## Canis lupus PMM2, Phosphomannomutase

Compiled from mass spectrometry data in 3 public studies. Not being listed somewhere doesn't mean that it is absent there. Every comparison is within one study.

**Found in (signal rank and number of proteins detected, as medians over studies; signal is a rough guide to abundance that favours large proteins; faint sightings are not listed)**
mammary tumor	#980 of 2000 (1 study)
endothelial colony-forming cells	#2400 of 7200 (1 study)

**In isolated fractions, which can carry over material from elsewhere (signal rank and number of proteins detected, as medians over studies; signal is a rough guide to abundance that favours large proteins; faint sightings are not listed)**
proximal colon, mucus	#310 of 3200 (1 study)
distal colon, mucus	#930 of 3600 (1 study)